Equus caballus NUDCD2 – NudC domain containing 2

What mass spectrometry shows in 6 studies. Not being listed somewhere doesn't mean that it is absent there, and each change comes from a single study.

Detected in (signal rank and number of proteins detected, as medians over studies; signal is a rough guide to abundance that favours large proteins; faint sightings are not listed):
* left ventricle	#1300 of 3600 (2 studies, 1000 to 1500)
* left atrium	#1200 of 3100 (3 studies, 600 to 1700)
* right atrium	#1500 of 3900 (2 studies, 1200 to 1900)
* endometrium	#1200 of 2000 (1 study)
* right ventricle	#1800 of 4600 (1 study)
* superficial digital flexor tendon	#2000 of 4600 (1 study)
* myofibroblasts	#1900 of 3200 (1 study)
* common digital extensor tendon	#2200 of 3800 (1 study)
* deep digital flexor tendon	#2200 of 3900 (1 study)